## Saccharomyces cerevisiae OPI10 Protein OPI10

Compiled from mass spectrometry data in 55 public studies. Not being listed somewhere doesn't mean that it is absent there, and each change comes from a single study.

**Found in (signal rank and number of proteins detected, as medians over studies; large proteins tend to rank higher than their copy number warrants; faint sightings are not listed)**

• colonies [#1200 of 2500 (1 study)]
• meiotic cells [#1400 of 2600 (1 study)]
• cultured cells [#1700 of 3600 (43 studies, middle half 1400 to 2100)]

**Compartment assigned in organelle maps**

• cytosol [yeast cells]

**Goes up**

• wild-type Saccharomyces cerevisiae cells grown in SCD medium; tunicamycin (4 h) vs untreated: 4.2x (n=4)
• soluble fraction of Saccharomyces cerevisiae cultures; 37 °C for 30 min then recovery at 25 °C vs 25 °C: 2x (n=3)
• soluble fraction of Saccharomyces cerevisiae cultures; 42 °C for 30 min then recovery at 25 °C vs 25 °C: 2.6x (n=3)
• BY4741 yeast cells; NatB catalytic subunit (naa20) knockout vs wild type, both in synthetic complete medium at 30 °C: 2.4x (n=4)
• Saccharomyces cerevisiae cells grown in synthetic complete glucose medium; ups1Δ vs wild type: 5.5x (n=4)
• Saccharomyces cerevisiae cells; 42 °C for 60 min vs 25 °C, wild type: 3.9x (n=3)
• formaldehyde cross-linked total lysate (low-speed clarified) of Saccharomyces cerevisiae cells expressing Myc-tagged Tpk3; heat stress (39 C) vs unstressed: quantified only in heat stress (n=3)
• high-speed sedimentation fractions of cross-linked lysate of Saccharomyces cerevisiae cells expressing Myc-tagged Tpk3; heat stress (39 C) vs unstressed, supernatant fraction: 5.5x (n=3)
• Saccharomyces cerevisiae BY4741 cells; 2 h glycerol at 37°C vs glucose, wild type: 1.9x (n=4)
• clarified lysate of Saccharomyces cerevisiae BY4742 cells from log-phase culture; desiccated and rehydrated soluble fraction vs total lysate: 2x (n=3)
• whole-cell homogenate of Saccharomyces cerevisiae (strain SSY122) cells grown in SCD medium; 8 mM DTT (2 h) vs untreated: 2.6x (n=3)
• whole-cell homogenate of Saccharomyces cerevisiae (strain SSY122) cells grown in SCD medium; 2 ug/ml tunicamycin (3 h) vs untreated: 2.1x (n=3)
• Saccharomyces cerevisiae cells; ethanol vs glucose as carbon source, wild type: 6.8x (n=4)
• whole-cell lysates of W303 yeast expressing V5-Pdr3; PSD1 overexpression import stress vs no stress: 1.6x (n=3)
• haploid Saccharomyces cerevisiae cells grown in SCD medium; prior heat shock vs no heat shock, 1 h glucose starvation: 2.2x (n=4)
• haploid Saccharomyces cerevisiae cells grown in SCD medium; prior heat shock vs no heat shock, 20 h glucose starvation: 1.9x (n=4)
• haploid Saccharomyces cerevisiae cells grown in SCD medium; prior heat shock vs no heat shock, 1 h glucose starvation with antimycin A: 2.1x (n=4)
• haploid Saccharomyces cerevisiae cells grown in SCD medium; prior heat shock vs no heat shock, 20 h glucose starvation with antimycin A: 3x (n=4)

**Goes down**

• Saccharomyces cerevisiae cells; Hsf1 depletion with Msn2/Msn4 deletion vs wild type, at 42 °C for 60 min: 1.9x (n=3)
• Saccharomyces cerevisiae cells; 2 h recovery vs YPE growth, wild type: 1.5x (n=3)

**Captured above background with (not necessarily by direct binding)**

• anti-HA pull-downs from Saccharomyces cerevisiae cell lysates; HA-PUB1 WT pull-down vs background control pull-down: quantified only in PUB1 WT (n=5)
• anti-HA pull-downs from Saccharomyces cerevisiae cell lysates; HA-PUB1 mutant N pull-down vs background control pull-down: quantified only in PUB1 mutant N (n=5)
• pull-downs with peptide-coupled SulfoLink beads from cytosolic fractions of Saccharomyces cerevisiae grown on glycerol medium; Tom6 wild-type trap-peptide pull-down vs cysteine-blocked control beads: 4x (n=3)
• pull-downs with peptide-coupled SulfoLink beads from cytosolic fractions of Saccharomyces cerevisiae grown on glycerol medium; Tom6 Pfa trap-peptide pull-down vs cysteine-blocked control beads: 4.2x (n=3)

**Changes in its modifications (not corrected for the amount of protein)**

• S164 phosphorylation (Q08202): Saccharomyces cerevisiae cells grown in synthetic dextrose complete medium; rapamycin for 1 h vs untreated, in npr1 deletion cells: 2.1x higher (n=3)